# Glycine max LOC100790425 26S proteasome non-ATPase regulatory subunit 1 homolog [I1K5H2]

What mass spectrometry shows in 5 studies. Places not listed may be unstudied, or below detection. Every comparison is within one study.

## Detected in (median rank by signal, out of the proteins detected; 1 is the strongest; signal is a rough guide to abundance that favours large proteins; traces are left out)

- radicle — rank 410 of 3100 (1 study)
- root — rank 950 of 5500 (1 study)
- alternative protein food — rank 920 of 4300 (1 study)
- seed — rank 900 of 3500 (1 study)
- leaf — rank 1800 of 7200 (1 study)